## Chlamydomonas reinhardtii ADP,ATP carrier protein (AAA1)

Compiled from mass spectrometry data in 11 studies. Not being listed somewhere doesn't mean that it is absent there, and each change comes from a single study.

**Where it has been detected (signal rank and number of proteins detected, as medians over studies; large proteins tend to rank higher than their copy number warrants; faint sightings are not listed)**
• cultured cells	#120 of 1900 (9 studies, middle half 69 to 350)

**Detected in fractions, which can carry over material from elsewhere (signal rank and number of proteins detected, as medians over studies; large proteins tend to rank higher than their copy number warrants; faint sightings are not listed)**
• cultured cells, thylakoid membranes	#78 of 1300 (1 study)
• chloroplasts, thylakoid membranes	#68 of 380 (1 study)